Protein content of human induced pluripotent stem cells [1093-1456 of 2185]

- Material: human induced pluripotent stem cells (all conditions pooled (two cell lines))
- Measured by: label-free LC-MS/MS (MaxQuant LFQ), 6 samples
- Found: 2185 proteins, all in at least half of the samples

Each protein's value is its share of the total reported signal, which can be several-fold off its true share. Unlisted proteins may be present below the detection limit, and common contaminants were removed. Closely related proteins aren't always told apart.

- ATP synthase F(0) complex subunit f, mitochondrial (ATP5MF) [P56134] [62 ppm]
- ADP-sugar pyrophosphatase (NUDT5) [Q9UKK9] [62 ppm]
- Nicotinate-nucleotide pyrophosphorylase [carboxylating] (QPRT) [Q15274] [62 ppm]
- Ras suppressor protein 1 (RSU1) [Q15404] [62 ppm]
- Importin subunit alpha-7 (KPNA6) [O60684] [62 ppm]
- Cleavage stimulation factor subunit 2 (CSTF2) [P33240] [62 ppm]
- Trifunctional enzyme subunit beta, mitochondrial (HADHB) [P55084] [62 ppm]
- Tight junction protein 1 (TJP1) [Q07157] [61 ppm]
- Bleomycin hydrolase (BLMH) [Q13867] [61 ppm]
- Eukaryotic translation initiation factor 1b (EIF1B) [O60739] [61 ppm]
- Probable bifunctional dTTP/UTP pyrophosphatase/methyltransferase protein (ASMTL) [O95671] [61 ppm]
- Tripeptidyl-peptidase 2 (TPP2) [P29144] [61 ppm]
- Cancer-related nucleoside-triphosphatase (NTPCR) [Q9BSD7] [61 ppm]
- Coronin-1B (CORO1B) [Q9BR76] [61 ppm]
- Ribosomal RNA small subunit methyltransferase NEP1 (EMG1) [Q92979] [61 ppm]
- V-type proton ATPase subunit E 1 (ATP6V1E1) [P36543] [61 ppm]
- Polypyrimidine tract-binding protein 2 (PTBP2) [Q9UKA9] [61 ppm]
- ATP-dependent 6-phosphofructokinase, muscle type (PFKM) [P08237] [61 ppm]
- Protein arginine N-methyltransferase 5 (PRMT5) [O14744] [60 ppm]
- Protein LSM12 (LSM12) [Q3MHD2] [60 ppm]
- Ras-related protein Rab-1B (RAB1B) [Q9H0U4] [60 ppm]
- Succinyl-CoA:3-ketoacid coenzyme A transferase 1, mitochondrial (OXCT1) [P55809] [60 ppm]
- Secernin-1 (SCRN1) [Q12765] [59 ppm]
- S-phase kinase-associated protein 1 (SKP1) [P63208] [59 ppm]
- U2 small nuclear ribonucleoprotein B'' (SNRPB2) [P08579] [59 ppm]
- Kinesin-1 heavy chain (KIF5B) [P33176] [59 ppm]
- Interferon-induced, double-stranded RNA-activated protein kinase (EIF2AK2) [P19525] [59 ppm]
- 26S proteasome non-ATPase regulatory subunit 5 (PSMD5) [Q16401] [59 ppm]
- U6 snRNA-associated Sm-like protein LSm2 (LSM2) [Q9Y333] [59 ppm]
- Ubiquitin carboxyl-terminal hydrolase isozyme L3 (UCHL3) [P15374] [58 ppm]
- Sorting nexin-3 (SNX3) [O60493] [58 ppm]
- MKI67 FHA domain-interacting nucleolar phosphoprotein (NIFK) [Q9BYG3] [58 ppm]
- Acetyl-CoA acetyltransferase, mitochondrial (ACAT1) [P24752] [58 ppm]
- ARF GTPase-activating protein GIT1 (GIT1) [Q9Y2X7] [58 ppm]
- Protein FMC1 homolog (FMC1/LUC7L2) [Q96HJ9] [58 ppm]
- MICOS complex subunit MIC19 (CHCHD3) [Q9NX63] [58 ppm]
- ATP-binding cassette sub-family F member 1 (ABCF1) [Q8NE71] [58 ppm]
- Multifunctional methyltransferase subunit TRM112-like protein (TRMT112) [Q9UI30] [57 ppm]
- Medium-chain specific acyl-CoA dehydrogenase, mitochondrial (ACADM) [P11310] [57 ppm]
- Lymphoid-specific helicase (HELLS) [Q9NRZ9] [57 ppm]
- Sorting nexin-2 (SNX2) [O60749] [57 ppm]
- N-acetylneuraminate-9-phosphate synthase (NANS) [Q9NR45] [57 ppm]
- Sterol carrier protein 2 (SCP2) [P22307] [57 ppm]
- Cationic amino acid transporter 3 (SLC7A3) [Q8WY07] [57 ppm]
- Ataxin-2-like protein (ATXN2L) [Q8WWM7] [57 ppm]
- 3-ketoacyl-CoA thiolase, mitochondrial (ACAA2) [P42765] [57 ppm]
- V-type proton ATPase subunit G 1 (ATP6V1G1) [O75348] [56 ppm]
- Eukaryotic translation initiation factor 5B (EIF5B) [O60841] [56 ppm]
- Neutral amino acid transporter B(0) (SLC1A5) [Q15758] [56 ppm]
- DBIRD complex subunit ZNF326 (ZNF326) [Q5BKZ1] [56 ppm]
- Ribosomal biogenesis protein LAS1L (LAS1L) [Q9Y4W2] [56 ppm]
- Sterol-4-alpha-carboxylate 3-dehydrogenase, decarboxylating (NSDHL) [Q15738] [56 ppm]
- Kinesin-like protein KIF2A (KIF2A) [O00139] [56 ppm]
- Utrophin (UTRN) [P46939] [56 ppm]
- N(G),N(G)-dimethylarginine dimethylaminohydrolase 1 (DDAH1) [O94760] [55 ppm]
- Epiplakin (EPPK1) [P58107] [55 ppm]
- Lysosomal Pro-X carboxypeptidase (PRCP) [P42785] [55 ppm]
- Nuclear pore complex protein Nup160 (NUP160) [Q12769] [55 ppm]
- Casein kinase II subunit alpha' (CSNK2A2) [P19784] [55 ppm]
- U6 snRNA-associated Sm-like protein LSm7 (LSM7) [Q9UK45] [55 ppm]
- Alkyldihydroxyacetonephosphate synthase, peroxisomal (AGPS) [O00116] [55 ppm]
- LRP chaperone MESD (MESD) [Q14696] [55 ppm]
- Mitochondrial import inner membrane translocase subunit Tim13 (TIMM13) [Q9Y5L4] [55 ppm]
- Band 4.1-like protein 2 (EPB41L2) [O43491] [55 ppm]
- Testis-expressed protein 10 (TEX10) [Q9NXF1] [54 ppm]
- Phospholipase A-2-activating protein (PLAA) [Q9Y263] [54 ppm]
- Unconventional myosin-Ib (MYO1B) [O43795] [54 ppm]
- Nuclear pore complex protein Nup107 (NUP107) [P57740] [54 ppm]
- Serine/threonine-protein kinase SMG1 (SMG1) [Q96Q15] [54 ppm]
- Coatomer subunit epsilon (COPE) [O14579] [54 ppm]
- Guanine nucleotide-binding protein-like 3 (GNL3) [Q9BVP2] [54 ppm]
- Isochorismatase domain-containing protein 2 (ISOC2) [Q96AB3] [54 ppm]
- Acyl-CoA 6-desaturase (FADS2) [O95864] [54 ppm]
- Vesicle-associated membrane protein-associated protein A (VAPA) [Q9P0L0] [54 ppm]
- Cytochrome b-c1 complex subunit Rieske, mitochondrial (UQCRFS1) [P47985] [53 ppm]
- Claudin-6 (CLDN6) [P56747] [53 ppm]
- YLP motif-containing protein 1 (YLPM1) [P49750] [53 ppm]
- Signal transducer and activator of transcription 3 (STAT3) [P40763] [53 ppm]
- Myosin regulatory light polypeptide 9 (MYL9) [P24844] [53 ppm]
- AP-2 complex subunit mu (AP2M1) [Q96CW1] [53 ppm]
- Twinfilin-2 (TWF2) [Q6IBS0] [53 ppm]
- Kinesin-like protein KIF11 (KIF11) [P52732] [53 ppm]
- NADH dehydrogenase [ubiquinone] 1 alpha subcomplex subunit 13 (NDUFA13) [Q9P0J0] [53 ppm]
- Vacuolar protein sorting-associated protein VTA1 homolog (VTA1) [Q9NP79] [53 ppm]
- Influenza virus NS1A-binding protein (IVNS1ABP) [Q9Y6Y0] [53 ppm]
- Serine/threonine-protein kinase PAK 2 (PAK2) [Q13177] [52 ppm]
- Nuclear pore complex protein Nup205 (NUP205) [Q92621] [52 ppm]
- Phosphatidylinositol transfer protein beta isoform (PITPNB) [P48739] [52 ppm]
- Heterogeneous nuclear ribonucleoprotein H2 (HNRNPH2) [P55795] [52 ppm]
- Glycine dehydrogenase (decarboxylating), mitochondrial (GLDC) [P23378] [52 ppm]
- KH domain-containing RNA-binding protein QKI (QKI) [Q96PU8] [52 ppm]
- Nucleoside diphosphate kinase A (NME1) [P15531] [52 ppm]
- DnaJ homolog subfamily B member 1 (DNAJB1) [P25685] [52 ppm]
- Myeloid-derived growth factor (MYDGF) [Q969H8] [52 ppm]
- Histone H1.3 (H1-3) [P16402] [52 ppm]
- Glutathione peroxidase 1 (GPX1) [P07203] [52 ppm]
- 28S rRNA (cytosine(4447)-C(5))-methyltransferase (NOP2) [P46087] [51 ppm]
- Hippocalcin-like protein 1 (HPCAL1) [P37235] [51 ppm]
- RNA-binding protein 3 (RBM3) [P98179] [51 ppm]
- Cleavage and polyadenylation specificity factor subunit 3 (CPSF3) [Q9UKF6] [51 ppm]
- DNA (cytosine-5)-methyltransferase 3A (DNMT3A) [Q9Y6K1] [51 ppm]
- Transportin-3 (TNPO3) [Q9Y5L0] [51 ppm]
- Prefoldin subunit 3 (VBP1) [P61758] [51 ppm]
- Copine-1 (CPNE1) [Q99829] [51 ppm]
- SURP and G-patch domain-containing protein 2 (SUGP2) [Q8IX01] [50 ppm]
- Gamma-glutamyl hydrolase (GGH) [Q92820] [50 ppm]
- DnaJ homolog subfamily C member 9 (DNAJC9) [Q8WXX5] [50 ppm]
- Mitochondrial import receptor subunit TOM40 homolog (TOMM40) [O96008] [50 ppm]
- Histone deacetylase complex subunit SAP18 (SAP18) [O00422] [50 ppm]
- Melanoma-associated antigen D2 (MAGED2) [Q9UNF1] [50 ppm]
- Cytoplasmic aconitate hydratase (ACO1) [P21399] [49 ppm]
- Luc7-like protein 3 (LUC7L3) [O95232] [49 ppm]
- Protein-L-isoaspartate(D-aspartate) O-methyltransferase (PCMT1) [P22061] [49 ppm]
- Cytoplasmic FMR1-interacting protein 2 (CYFIP2) [Q96F07] [49 ppm]
- Beta-hexosaminidase subunit beta (HEXB) [P07686] [49 ppm]
- Mitochondrial 2-oxoglutarate/malate carrier protein (SLC25A11) [Q02978] [49 ppm]
- Mitogen-activated protein kinase 1 (MAPK1) [P28482] [49 ppm]
- Fructose-2,6-bisphosphatase TIGAR (TIGAR) [Q9NQ88] [49 ppm]
- COP9 signalosome complex subunit 6 (COPS6) [Q7L5N1] [49 ppm]
- Eukaryotic translation initiation factor 2 subunit 2 (EIF2S2) [P20042] [49 ppm]
- Glycogen phosphorylase, liver form (PYGL) [P06737] [49 ppm]
- Serine/threonine-protein phosphatase 6 catalytic subunit (PPP6C) [O00743] [49 ppm]
- RNA-binding protein with multiple splicing (RBPMS) [Q93062] [48 ppm]
- Glutathione S-transferase omega-1 (GSTO1) [P78417] [48 ppm]
- Sal-like protein 1 (SALL1) [Q9NSC2] [48 ppm]
- B-cell receptor-associated protein 31 (BCAP31) [P51572] [48 ppm]
- ADP-ribosylation factor-like protein 8A (ARL8A/ARL8B) [Q96BM9] [47 ppm]
- Hydroxyacyl-coenzyme A dehydrogenase, mitochondrial (HADH) [Q16836] [47 ppm]
- DNA polymerase delta catalytic subunit (POLD1) [P28340] [47 ppm]
- Protein lin-7 homolog C (LIN7C) [Q9NUP9] [47 ppm]
- Methionine aminopeptidase 1 (METAP1) [P53582] [47 ppm]
- Replication protein A 32 kDa subunit (RPA2) [P15927] [47 ppm]
- Cytochrome b-c1 complex subunit 7 (UQCRB) [P14927] [47 ppm]
- S-formylglutathione hydrolase (ESD) [P10768] [47 ppm]
- Ubiquitin-conjugating enzyme E2 S (UBE2S) [Q16763] [47 ppm]
- Argininosuccinate synthase (ASS1) [P00966] [47 ppm]
- Regulation of nuclear pre-mRNA domain-containing protein 1B (RPRD1B) [Q9NQG5] [47 ppm]
- Nuclear pore complex protein Nup155 (NUP155) [O75694] [47 ppm]
- Ras-related protein Rab-21 (RAB21) [Q9UL25] [47 ppm]
- Cystathionine gamma-lyase (CTH) [P32929] [47 ppm]
- DnaJ homolog subfamily B member 11 (DNAJB11) [Q9UBS4] [47 ppm]
- Tubulin alpha-1C chain (TUBA1C) [Q9BQE3] [46 ppm]
- Actin-like protein 6A (ACTL6A) [O96019] [46 ppm]
- Damage-control phosphatase ARMT1 (ARMT1) [Q9H993] [46 ppm]
- Structural maintenance of chromosomes protein 2 (SMC2) [O95347] [46 ppm]
- ATPase GET3 (GET3) [O43681] [46 ppm]
- Aldehyde dehydrogenase family 3 member A2 (ALDH3A2) [P51648] [46 ppm]
- Mitochondrial inner membrane m-AAA protease component AFG3L2 (AFG3L2) [Q9Y4W6] [46 ppm]
- RNA-binding protein with serine-rich domain 1 (RNPS1) [Q15287] [46 ppm]
- Regulation of nuclear pre-mRNA domain-containing protein 1A (RPRD1A) [Q96P16] [45 ppm]
- NEDD8-activating enzyme E1 catalytic subunit (UBA3) [Q8TBC4] [45 ppm]
- Long-chain-fatty-acid--CoA ligase 4 (ACSL4) [O60488] [45 ppm]
- Ribosomal RNA processing protein 1 homolog B (RRP1B) [Q14684] [45 ppm]
- DNA-directed RNA polymerase II subunit RPB3 (POLR2C) [P19387] [45 ppm]
- Protein transport protein Sec61 subunit beta (SEC61B) [P60468] [45 ppm]
- Tripeptidyl-peptidase 1 (TPP1) [O14773] [45 ppm]
- Glutathione synthetase (GSS) [P48637] [45 ppm]
- Periodic tryptophan protein 1 homolog (PWP1) [Q13610] [45 ppm]
- AP-2 complex subunit alpha-1 (AP2A1) [O95782] [45 ppm]
- PEST proteolytic signal-containing nuclear protein (PCNP) [Q8WW12] [45 ppm]
- Vesicle-trafficking protein SEC22b (SEC22B) [O75396] [45 ppm]
- F-box only protein 2 (FBXO2) [Q9UK22] [45 ppm]
- Serine/threonine-protein phosphatase 5 (PPP5C) [P53041] [44 ppm]
- Anamorsin (CIAPIN1) [Q6FI81] [44 ppm]
- Mitochondrial import receptor subunit TOM22 homolog (TOMM22) [Q9NS69] [44 ppm]
- Glutathione reductase, mitochondrial (GSR) [P00390] [44 ppm]
- U5 small nuclear ribonucleoprotein 40 kDa protein (SNRNP40) [Q96DI7] [44 ppm]
- Methylcrotonoyl-CoA carboxylase beta chain, mitochondrial (MCCC2) [Q9HCC0] [44 ppm]
- PDZ and LIM domain protein 5 (PDLIM5) [Q96HC4] [44 ppm]
- ERO1-like protein alpha (ERO1A) [Q96HE7] [43 ppm]
- Bcl-2-associated transcription factor 1 (BCLAF1) [Q9NYF8] [43 ppm]
- Signal recognition particle subunit SRP72 (SRP72) [O76094] [43 ppm]
- Atlastin-3 (ATL3) [Q6DD88] [43 ppm]
- Tropomodulin-3 (TMOD3) [Q9NYL9] [43 ppm]
- Dolichyl-diphosphooligosaccharide--protein glycosyltransferase subunit STT3B (STT3B) [Q8TCJ2] [43 ppm]
- Protein phosphatase methylesterase 1 (PPME1) [Q9Y570] [43 ppm]
- Annexin A11 (ANXA11) [P50995] [43 ppm]
- Crk-like protein (CRKL) [P46109] [43 ppm]
- COP9 signalosome complex subunit 2 (COPS2) [P61201] [42 ppm]
- (E3-independent) E2 ubiquitin-conjugating enzyme (UBE2O) [Q9C0C9] [42 ppm]
- Alpha-2-macroglobulin receptor-associated protein (LRPAP1) [P30533] [42 ppm]
- Coiled-coil domain-containing protein 6 (CCDC6) [Q16204] [42 ppm]
- Cysteine--tRNA ligase, cytoplasmic (CARS1) [P49589] [42 ppm]
- Aminopeptidase B (RNPEP) [Q9H4A4] [42 ppm]
- NADH-cytochrome b5 reductase 3 (CYB5R3) [P00387] [42 ppm]
- Cation-independent mannose-6-phosphate receptor (IGF2R) [P11717] [42 ppm]
- Ribosome biogenesis protein BOP1 (BOP1) [Q14137] [42 ppm]
- Zinc finger Ran-binding domain-containing protein 2 (ZRANB2) [O95218] [42 ppm]
- Reticulon-3 (RTN3) [O95197] [42 ppm]
- Phosphoglucomutase-1 (PGM1) [P36871] [41 ppm]
- BUB3-interacting and GLEBS motif-containing protein ZNF207 (ZNF207) [O43670] [41 ppm]
- Cytochrome b5 (CYB5A) [P00167] [41 ppm]
- Uroporphyrinogen decarboxylase (UROD) [P06132] [41 ppm]
- 2-oxoglutarate dehydrogenase complex component E1 (OGDH) [Q02218] [41 ppm]
- Prefoldin subunit 5 (PFDN5) [Q99471] [41 ppm]
- Vesicle-fusing ATPase (NSF) [P46459] [41 ppm]
- Delta-1-pyrroline-5-carboxylate dehydrogenase, mitochondrial (ALDH4A1) [P30038] [40 ppm]
- Glutaredoxin-related protein 5, mitochondrial (GLRX5) [Q86SX6] [40 ppm]
- Copine-3 (CPNE3) [O75131] [40 ppm]
- U6 snRNA-associated Sm-like protein LSm4 (LSM4) [Q9Y4Z0] [40 ppm]
- Pre-rRNA-processing protein TSR1 homolog (TSR1) [Q2NL82] [40 ppm]
- Kinesin-like protein KIF2C (KIF2C) [Q99661] [40 ppm]
- Condensin complex subunit 3 (NCAPG) [Q9BPX3] [40 ppm]
- 1-phosphatidylinositol 4,5-bisphosphate phosphodiesterase beta-3 (PLCB3) [Q01970] [40 ppm]
- Protein SON (SON) [P18583] [40 ppm]
- Structural maintenance of chromosomes protein 1A (SMC1A) [Q14683] [40 ppm]
- Metal cation symporter ZIP14 (SLC39A14) [Q15043] [40 ppm]
- 2,4-dienoyl-CoA reductase [(3E)-enoyl-CoA-producing], mitochondrial (DECR1) [Q16698] [39 ppm]
- TP53-binding protein 1 (TP53BP1) [Q12888] [39 ppm]
- Pre-mRNA-processing factor 6 (PRPF6) [O94906] [39 ppm]
- UMP-CMP kinase (CMPK1) [P30085] [39 ppm]
- Biliverdin reductase A (BLVRA) [P53004] [39 ppm]
- Isoleucine--tRNA ligase, mitochondrial (IARS2) [Q9NSE4] [39 ppm]
- Afadin (AFDN) [P55196] [39 ppm]
- Charged multivesicular body protein 5 (CHMP5) [Q9NZZ3] [39 ppm]
- N-terminal Xaa-Pro-Lys N-methyltransferase 1 (NTMT1) [Q9BV86] [39 ppm]
- Chaperone Ric-8A (RIC8A) [Q9NPQ8] [38 ppm]
- Monofunctional C1-tetrahydrofolate synthase, mitochondrial (MTHFD1L) [Q6UB35] [38 ppm]
- Very long-chain specific acyl-CoA dehydrogenase, mitochondrial (ACADVL) [P49748] [38 ppm]
- Glycerol-3-phosphate phosphatase (PGP) [A6NDG6] [38 ppm]
- Microtubule-associated protein 1 light chain 3 beta (MAP1LC3B/MAP1LC3B2) [Q9GZQ8] [38 ppm]
- Pre-mRNA-splicing factor 38A (PRPF38A) [Q8NAV1] [38 ppm]
- Sec1 family domain-containing protein 1 (SCFD1) [Q8WVM8] [38 ppm]
- Mitochondrial import inner membrane translocase subunit TIM44 (TIMM44) [O43615] [38 ppm]
- GrpE protein homolog 1, mitochondrial (GRPEL1) [Q9HAV7] [38 ppm]
- Syntaxin-7 (STX7) [O15400] [38 ppm]
- Protein transport protein Sec24C (SEC24C) [P53992] [38 ppm]
- Sorbitol dehydrogenase (SORD) [Q00796] [38 ppm]
- U4/U6 small nuclear ribonucleoprotein Prp4 (PRPF4) [O43172] [37 ppm]
- Translocon-associated protein subunit alpha (SSR1) [P43307] [37 ppm]
- Ubiquitin-like domain-containing CTD phosphatase 1 (UBLCP1) [Q8WVY7] [37 ppm]
- Fibroblast growth factor 2 (FGF2) [P09038] [37 ppm]
- Probable serine carboxypeptidase CPVL (CPVL) [Q9H3G5] [37 ppm]
- Microtubule-associated protein 1S (MAP1S) [Q66K74] [37 ppm]
- pre-rRNA 2'-O-ribose RNA methyltransferase FTSJ3 (FTSJ3) [Q8IY81] [37 ppm]
- Bifunctional 3'-phosphoadenosine 5'-phosphosulfate synthase 1 (PAPSS1) [O43252] [37 ppm]
- Kinectin (KTN1) [Q86UP2] [37 ppm]
- N-alpha-acetyltransferase 50 (NAA50) [Q9GZZ1] [37 ppm]
- NACHT, LRR and PYD domains-containing protein 2 (NLRP2/NLRP7) [Q9NX02] [37 ppm]
- Epoxide hydrolase 1 (EPHX1) [P07099] [37 ppm]
- Transducin beta-like protein 3 (TBL3) [Q12788] [37 ppm]
- Xaa-Pro aminopeptidase 1 (XPNPEP1) [Q9NQW7] [36 ppm]
- Nucleolar complex protein 2 homolog (NOC2L) [Q9Y3T9] [36 ppm]
- Lysosomal alpha-glucosidase (GAA) [P10253] [36 ppm]
- Eukaryotic translation initiation factor 3 subunit J (EIF3J) [O75822] [36 ppm]
- Mannose-P-dolichol utilization defect 1 protein (MPDU1) [J3KSI4] [36 ppm]
- NADH dehydrogenase [ubiquinone] 1 alpha subcomplex subunit 5 (NDUFA5) [Q16718] [36 ppm]
- Peptidyl-prolyl cis-trans isomerase FKBP2 (FKBP2) [P26885] [36 ppm]
- Serine/threonine-protein phosphatase 2A 56 kDa regulatory subunit epsilon isoform (PPP2R5E) [Q16537] [36 ppm]
- 3-beta-hydroxysteroid-Delta(8),Delta(7)-isomerase (EBP) [Q15125] [36 ppm]
- G-rich sequence factor 1 (GRSF1) [Q12849] [36 ppm]
- Dihydropteridine reductase (QDPR) [P09417] [36 ppm]
- SWI/SNF-related matrix-associated actin-dependent regulator of chromatin subfamily B member 1 (SMARCB1) [Q12824] [36 ppm]
- HEAT repeat-containing protein 1 (HEATR1) [Q9H583] [36 ppm]
- RNA-binding protein 12 (RBM12) [Q9NTZ6] [36 ppm]
- Visinin-like protein 1 (VSNL1) [P62760] [36 ppm]
- Nucleoredoxin (NXN) [Q6DKJ4] [36 ppm]
- Serine/threonine-protein kinase OSR1 (OXSR1) [O95747] [36 ppm]
- RNA 2'-O-methyltransferase FBLL1 (FBLL1) [A6NHQ2] [35 ppm]
- Sorting nexin-6 (SNX6) [Q9UNH7] [35 ppm]
- Adapter molecule crk (CRK) [P46108] [35 ppm]
- Thioredoxin domain-containing protein 12 (TXNDC12) [O95881] [35 ppm]
- Replication factor C subunit 4 (RFC4) [P35249] [35 ppm]
- Adenylate kinase 4, mitochondrial (AK4) [P27144] [35 ppm]
- D-aminoacyl-tRNA deacylase 1 (DTD1) [Q8TEA8] [35 ppm]
- Ribosomal protein eL22-like (RPL22L1) [Q6P5R6] [35 ppm]
- C-terminal-binding protein 1 (CTBP1) [Q13363] [35 ppm]
- Mitochondrial fission 1 protein (FIS1) [Q9Y3D6] [35 ppm]
- DNA mismatch repair protein Msh3 (MSH3) [P20585] [35 ppm]
- Dynactin subunit 1 (DCTN1) [Q14203] [35 ppm]
- Hexokinase-2 (HK2) [P52789] [34 ppm]
- Mitotic spindle assembly checkpoint protein MAD2A (MAD2L1) [Q13257] [34 ppm]
- FAST kinase domain-containing protein 4 (TBRG4) [Q969Z0] [34 ppm]
- Cleavage stimulation factor subunit 3 (CSTF3) [Q12996] [34 ppm]
- Catechol O-methyltransferase (COMT) [P21964] [34 ppm]
- Kinesin-like protein KIF1A (KIF1A) [Q12756] [34 ppm]
- WD repeat-containing protein 36 (WDR36) [Q8NI36] [34 ppm]
- Cytochrome c oxidase assembly protein COX20, mitochondrial (COX20) [Q5RI15] [34 ppm]
- Probable ATP-dependent RNA helicase DDX20 (DDX20) [Q9UHI6] [34 ppm]
- Pyridoxal kinase (PDXK) [O00764] [34 ppm]
- GTP-binding protein 1 (GTPBP1) [O00178] [34 ppm]
- Protein transport protein Sec23A (SEC23A) [Q15436] [34 ppm]
- Host cell factor 1 (HCFC1) [P51610] [34 ppm]
- H/ACA ribonucleoprotein complex subunit 1 (GAR1) [Q9NY12] [34 ppm]
- Importin subunit alpha-4 (KPNA3) [O00505] [34 ppm]
- Diablo IAP-binding mitochondrial protein (DIABLO) [Q9NR28] [33 ppm]
- Zinc phosphodiesterase ELAC protein 2 (ELAC2) [Q9BQ52] [33 ppm]
- Putative lipid scramblase CLPTM1 (CLPTM1) [O96005] [33 ppm]
- Cytoplasmic dynein 1 light intermediate chain 1 (DYNC1LI1) [Q9Y6G9] [33 ppm]
- Peptidyl-prolyl cis-trans isomerase FKBP8 (FKBP8) [Q14318] [33 ppm]
- Pre-mRNA-splicing factor SPF27 (BCAS2) [O75934] [33 ppm]
- SPARC (SPARC) [P09486] [33 ppm]
- Ubiquitin-like modifier-activating enzyme 6 (UBA6) [A0AVT1] [33 ppm]
- Integrin alpha-V (ITGAV) [P06756] [33 ppm]
- BOS complex subunit NCLN (NCLN) [Q969V3] [33 ppm]
- Nucleolar protein 6 (NOL6) [Q9H6R4] [33 ppm]
- ADP-ribosylation factor 5 (ARF5) [P84085] [33 ppm]
- Septin-10 (SEPTIN10) [Q9P0V9] [33 ppm]
- Protein FAM136A (FAM136A) [Q96C01] [33 ppm]
- Mitogen-activated protein kinase kinase kinase kinase 4 (MAP4K4) [O95819] [33 ppm]
- DNA fragmentation factor subunit alpha (DFFA) [O00273] [32 ppm]
- Mitochondrial proton/calcium exchanger protein (LETM1) [O95202] [32 ppm]
- Protein phosphatase 1 regulatory subunit 7 (PPP1R7) [Q15435] [32 ppm]
- Protein MAK16 homolog (MAK16) [Q9BXY0] [32 ppm]
- cAMP-regulated phosphoprotein 19 (ARPP19/ENSA) [P56211] [32 ppm]
- Transmembrane protein 43 (TMEM43) [Q9BTV4] [32 ppm]
- Coronin-2B (CORO2B) [Q9UQ03] [32 ppm]
- Exportin-7 (XPO7) [Q9UIA9] [32 ppm]
- Guanine nucleotide-binding protein G(s) subunit alpha isoforms short (GNAS) [P63092] [32 ppm]
- Lipopolysaccharide-responsive and beige-like anchor protein (LRBA) [P50851] [32 ppm]
- NudC domain-containing protein 2 (NUDCD2) [Q8WVJ2] [32 ppm]
- Protein flightless-1 homolog (FLII) [Q13045] [32 ppm]
- Glutamine amidotransferase-like class 1 domain-containing protein 3, mitochondrial (GATD3) [P0DPI2] [32 ppm]
- Cell division cycle and apoptosis regulator protein 1 (CCAR1) [Q8IX12] [32 ppm]
- Ras-related protein R-Ras2 (RRAS2) [P62070] [32 ppm]
- Kinesin light chain 1 (KLC1) [Q07866] [32 ppm]
- Spermatogenesis-associated protein 9 (SPATA9) [Q9BWV2] [32 ppm]
- Replication factor C subunit 2 (RFC2) [P35250] [32 ppm]
- Probable ATP-dependent RNA helicase DDX47 (DDX47) [Q9H0S4] [32 ppm]
- Metaxin-2 (MTX2) [O75431] [32 ppm]
- Neurofilament medium polypeptide (NEFM) [P07197] [32 ppm]
- Prolyl 3-hydroxylase 1 (P3H1) [Q32P28] [32 ppm]
- N-acetylglucosamine-6-sulfatase (GNS) [P15586] [32 ppm]
- 182 kDa tankyrase-1-binding protein (TNKS1BP1) [Q9C0C2] [31 ppm]
- AP-3 complex subunit delta-1 (AP3D1) [O14617] [31 ppm]
- Histone H1.10 (H1-10) [Q92522] [31 ppm]
- NADH dehydrogenase [ubiquinone] 1 beta subcomplex subunit 10 (NDUFB10) [O96000] [31 ppm]
- Mitochondrial import receptor subunit TOM34 (TOMM34) [Q15785] [31 ppm]
- 1-phosphatidylinositol 4,5-bisphosphate phosphodiesterase gamma-1 (PLCG1) [P19174] [31 ppm]
- CXXC motif containing zinc binding protein (CZIB) [Q9NWV4] [31 ppm]
- NADH dehydrogenase [ubiquinone] 1 alpha subcomplex subunit 10, mitochondrial (NDUFA10) [O95299] [31 ppm]
- COP9 signalosome complex subunit 1 (GPS1) [Q13098] [31 ppm]
- Peptidyl-prolyl cis-trans isomerase-like 1 (PPIL1) [Q9Y3C6] [31 ppm]
- L-aminoadipate-semialdehyde dehydrogenase-phosphopantetheinyl transferase (AASDHPPT) [Q9NRN7] [31 ppm]
- Sorting and assembly machinery component 50 homolog (SAMM50) [Q9Y512] [31 ppm]
- NADH dehydrogenase [ubiquinone] 1 beta subcomplex subunit 9 (NDUFB9) [Q9Y6M9] [31 ppm]
- Inositol-tetrakisphosphate 1-kinase (ITPK1) [Q13572] [30 ppm]
- Lysosome-associated membrane glycoprotein 2 (LAMP2) [P13473] [30 ppm]
- CD9 antigen (CD9) [P21926] [30 ppm]
- Adenylate kinase isoenzyme 1 (AK1) [P00568] [30 ppm]
- Ribonucleoprotein PTB-binding 1 (RAVER1) [Q8IY67] [30 ppm]
- RNA-binding protein with multiple splicing 2 (RBPMS2) [Q6ZRY4] [30 ppm]
- p666666 [30 ppm]
- CCR4-NOT transcription complex subunit 9 (CNOT9) [Q92600] [30 ppm]
- Thymosin beta-15B (TMSB15B/TMSB15A) [P0CG35] [30 ppm]
- BAG family molecular chaperone regulator 2 (BAG2) [O95816] [30 ppm]
- HLA class I histocompatibility antigen, B alpha chain (HLA-B) [P01889] [30 ppm]
- Ferritin heavy chain (FTH1) [P02794] [30 ppm]
- Plastin-1 (PLS1) [Q14651] [30 ppm]
- Large ribosomal subunit protein uL24m (MRPL24) [Q96A35] [30 ppm]
- RNA-binding protein 8A (RBM8A) [Q9Y5S9] [30 ppm]
- Thimet oligopeptidase (THOP1) [P52888] [30 ppm]
- Polymerase delta-interacting protein 3 (POLDIP3) [Q9BY77] [30 ppm]
- SRA stem-loop-interacting RNA-binding protein, mitochondrial (SLIRP) [Q9GZT3] [30 ppm]
- POTE ankyrin domain family member E (POTEE) [Q6S8J3] [29 ppm]
- Flotillin-1 (FLOT1) [O75955] [29 ppm]
- Beta-catenin-like protein 1 (CTNNBL1) [Q8WYA6] [29 ppm]
- THUMP domain-containing protein 1 (THUMPD1) [Q9NXG2] [29 ppm]
- Elongin-B (ELOB) [Q15370] [29 ppm]
- Aladin (AAAS) [Q9NRG9] [29 ppm]
- WD repeat and HMG-box DNA-binding protein 1 (WDHD1) [O75717] [29 ppm]
- NADH dehydrogenase [ubiquinone] iron-sulfur protein 2, mitochondrial (NDUFS2) [O75306] [29 ppm]
- Glutathione S-transferase 3, mitochondrial (MGST3) [O14880] [29 ppm]
- 26S proteasome non-ATPase regulatory subunit 10 (PSMD10) [O75832] [29 ppm]